== ERAP1 inhibitor compound 3 versus DMSO in human THP-1 monocytic leukemia cells ==

ERAP1 is an aminopeptidase in the endoplasmic reticulum that trims peptides to the right length for loading onto MHC class I molecules. Wild-type THP-1 cells, a human acute monocytic leukemia line, were exposed for six days either to 10 µM compound 3, a selective allosteric ERAP1 inhibitor, or to the 0.1% DMSO vehicle, and whole-cell proteomes were compared.

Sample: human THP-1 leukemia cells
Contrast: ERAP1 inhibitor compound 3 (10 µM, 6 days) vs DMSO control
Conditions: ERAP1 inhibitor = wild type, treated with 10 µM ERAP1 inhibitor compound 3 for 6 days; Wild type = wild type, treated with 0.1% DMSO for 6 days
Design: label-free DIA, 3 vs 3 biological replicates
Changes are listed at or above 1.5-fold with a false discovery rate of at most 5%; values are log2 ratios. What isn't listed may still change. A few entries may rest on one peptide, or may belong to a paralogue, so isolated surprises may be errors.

Of 5407 proteins tested, 20 were higher and 11 lower in “ERAP1 inhibitor” than in “Wild type”.

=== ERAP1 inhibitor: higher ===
Proline-rich protein 12 (PRR12): +3.1, 2/2 agree
Protein arginine N-methyltransferase 9 (PRMT9): +1.6, 3/3 agree
5'-nucleotidase domain-containing protein 1 (NT5DC1): +1.0, 3/3 agree
NADH dehydrogenase [ubiquinone] 1 beta subcomplex subunit 5, mitochondrial (NDUFB5): +1.0, 3/3 agree
Coatomer subunit zeta-1 (COPZ1): +0.9, 3/3 agree
Large ribosomal subunit protein uL30m (MRPL30): +0.9, 3/3 agree
Dolichyl-diphosphooligosaccharide--protein glycosyltransferase subunit TMEM258 (TMEM258): +0.8, 3/3 agree
Leukocyte surface antigen CD47 (CD47): +0.8, 3/3 agree
D-aminoacyl-tRNA deacylase 2 (DTD2): +0.8, 3/3 agree
Bromodomain and PHD finger-containing protein 3 (BRPF3): +0.8, 3/3 agree
Hydroxymethylglutaryl-CoA synthase, cytoplasmic (HMGCS1): +0.7, 3/3 agree
MICOS complex subunit MIC13 (MICOS13): +0.7, 3/3 agree
Ethylmalonyl-CoA decarboxylase (ECHDC1): +0.7, 3/3 agree
Aladin (AAAS): +0.7, 3/3 agree
Gamma-glutamyl hydrolase (GGH): +0.6, 3/3 agree
Inorganic pyrophosphatase (PPA1): +0.6, 3/3 agree
Thioredoxin-related transmembrane protein 1 (TMX1): +0.6, 3/3 agree
SPARC (SPARC): +0.6, 3/3 agree
Barrier-to-autointegration factor (BANF1): +0.6, 3/3 agree
Transmembrane emp24 domain-containing protein 10 (TMED10): +0.6, 3/3 agree

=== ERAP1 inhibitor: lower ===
ADP-ribosyl cyclase/cyclic ADP-ribose hydrolase 1 (CD38): -4.5, 2/2 agree
Y+L amino acid transporter 2 (SLC7A6): -1.7, 3/3 agree
HLA class I histocompatibility antigen, B alpha chain (HLA-B): -1.5, 3/3 agree
Small nuclear ribonucleoprotein F (SNRPF): -1.2, 3/3 agree
Spliceosome-associated protein CWC27 homolog (CWC27): -1.1, 3/3 agree
Ribonuclease H2 subunit C (RNASEH2C): -1.1, 3/3 agree
Lymphocyte-specific protein 1 (LSP1): -1.0, 3/3 agree
Ras-related protein Rab-44 (RAB44): -0.9, 3/3 agree
Integrator complex subunit 2 (INTS2): -0.8, 3/3 agree
Putative divalent cation/proton antiporter TMEM165 (TMEM165): -0.7, 3/3 agree
RNA-binding protein 25 (RBM25): -0.7, 3/3 agree

Few proteins shift, most of them modestly. The biggest changes are a sharp fall in the surface NADase CD38 and a rise in PRR12. HLA-B is lower and the sterol-synthesis enzyme HMGCS1 is higher, and because the compound was used for six days, effects unrelated to ERAP1 cannot be excluded.